## moeA – Molybdopterin molybdenumtransferase in Cupriavidus metallidurans

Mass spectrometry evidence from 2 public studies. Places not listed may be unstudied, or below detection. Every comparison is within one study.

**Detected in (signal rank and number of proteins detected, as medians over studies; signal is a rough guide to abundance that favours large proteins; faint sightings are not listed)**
  cultured cells  rank 670 of 1900 (2 studies, 620 to 720)

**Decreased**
  copper ions (2 days) vs untreated, in Cupriavidus metallidurans CH34 cells in mineral water: 2.6-fold (n=3)
  copper ions (3 days) vs untreated, in Cupriavidus metallidurans CH34 cells in mineral water: 2.1-fold (n=3)